**Arpp21, cAMP-regulated phosphoprotein 21 in Mus musculus**

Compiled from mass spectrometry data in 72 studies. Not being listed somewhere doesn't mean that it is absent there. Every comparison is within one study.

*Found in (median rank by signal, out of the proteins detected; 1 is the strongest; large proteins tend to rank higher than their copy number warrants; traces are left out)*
  somatosensory cortex [no. 160 of 250 (1 study)]
  striatum [no. 1200 of 5700 (7 studies, 600 to 3600)]
  frontal cortex [no. 1200 of 5400 (2 studies, 730 to 1600)]
  nucleus accumbens [no. 800 of 1900 (1 study)]
  cerebral cortex [no. 2200 of 6600 (9 studies, middle half 1700 to 3000)]
  corpus callosum [no. 1900 of 4500 (1 study)]
  brain [no. 2400 of 5900 (22 studies, middle half 1800 to 3400)]
  dentate gyrus [no. 2200 of 4700 (1 study)]
  hippocampus [no. 2600 of 6300 (16 studies, middle half 2000 to 3400)]
  cortical neurons [no. 3100 of 7700 (2 studies, 2600 to 3600)]
  prefrontal cortex [no. 3000 of 5700 (2 studies, 2400 to 3700)]
  cortex [no. 2600 of 4200 (3 studies, 1700 to 2700)]
  thymus [no. 3600 of 7800 (3 studies, 1000 to 3900)]
  T cells [no. 3200 of 6100 (1 study)]
  cerebellum [no. 3400 of 6600 (3 studies, 2900 to 3800)]
  hypothalamus [no. 3500 of 6200 (2 studies, 3100 to 3900)]
  thalamus [no. 5200 of 8800 (1 study)]
  primary neurons [no. 6000 of 9200 (1 study)]
  liver [no. 7400 of 11000 (1 study)]

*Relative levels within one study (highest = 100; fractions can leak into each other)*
  thymus 100
  cerebral cortex 100, hippocampus 47, cerebellum 27
  brain 100, liver 32, kidney 23
  brain 100
  striatum 100, frontal cortex 90, olfactory bulb 52, hippocampus 39, down to septum 7

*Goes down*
  18 months vs 10 weeks of age [frontal cortex of wild-type mice]: 3.5x (n=4)
  glutamatergic neuron-specific Fbxo7 knockout vs wild type [synaptic membrane fraction from striatum of mice]: 2.4x (n=3)

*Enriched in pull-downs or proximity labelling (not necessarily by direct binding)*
  Homer1 intrabody-TurboID vs control TurboID [biotinylated proteins captured from hippocampal CA1 pyramidal neurons of mice]: 4.2x (n=4)

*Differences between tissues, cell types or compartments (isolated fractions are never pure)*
  cerebellum vs frontal cortex [Mus musculus]: 5.8x lower (n=8)
  hippocampus vs cerebral cortex [Mus musculus]: 2.1x lower (n=16)
  kidney vs brain [Mus musculus]: 4.5x lower (n=2)
  liver vs brain [Mus musculus]: 3.2x lower (n=2)
  thymus vs spleen [Mus musculus]: quantified only in thymus (n=3)

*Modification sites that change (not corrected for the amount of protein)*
  S242 phosphorylation (Q9DCB4): high KCl (56 mM, 5 min) vs low KCl (5.6 mM, 5 min) [cultured hippocampal neurons from mouse embryos (DIV21)]: 2.9x higher (n=4)
  S257 phosphorylation (Q9DCB4): TrkC D240A;D242A knock-in vs wild type [cortex of 4-6 week-old mice]: 1.3x lower (n=4)
  S416 phosphorylation (Q9DCB4): pilocarpine-induced status epilepticus vs mock treatment, both 24 h after, diazepam given to both [hippocampus of adult male C57BL/6N mice]: 1.5x lower (n=4)